**TG 20:4_40:5**

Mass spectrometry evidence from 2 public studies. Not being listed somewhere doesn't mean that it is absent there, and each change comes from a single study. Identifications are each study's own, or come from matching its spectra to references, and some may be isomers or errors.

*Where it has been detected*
liver (Mus musculus) — 1 study
liver tumor (Mus musculus) — 1 study

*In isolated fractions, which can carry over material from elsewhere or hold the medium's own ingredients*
SH-SY5Y cells, endolysosomes (Homo sapiens) — 1 study

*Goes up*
high fat diet vs control diet, both PBS injected [liver of adult male C57BL/6N mice]: 9.2x (n=4)
tumor vs adjacent liver, high fat diet with diethylnitrosamine [hepatocellular carcinoma tumor tissue of adult male C57BL/6N mice vs liver of adult male C57BL/6N mice]: 4.8x (n=4)